Title: At2g39580 (Zinc finger C3H1 domain protein) in Arabidopsis thaliana [AT2G39580]

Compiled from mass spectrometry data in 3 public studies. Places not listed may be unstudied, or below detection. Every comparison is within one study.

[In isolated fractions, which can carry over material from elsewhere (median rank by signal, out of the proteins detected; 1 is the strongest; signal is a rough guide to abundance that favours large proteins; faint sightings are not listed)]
* seed, polysomes [rank 1900 of 6400 (1 study)]

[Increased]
* imbibed (48 h) vs after-ripened seeds, monosomal fraction — seeds of Arabidopsis thaliana accession Cvi-0 — 2.8× (n=3)

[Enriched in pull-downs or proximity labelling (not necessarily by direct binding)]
* ACINUS-TurboID vs TurboID-YFP control — streptavidin pull-downs from 10-day-old Arabidopsis thaliana seedlings — 11× (n=3)
* RSB-TurboID pull-down vs YFP-TurboID control — streptavidin pull-downs from biotin-treated Arabidopsis thaliana seedlings expressing TurboID fusions — 26× (n=3)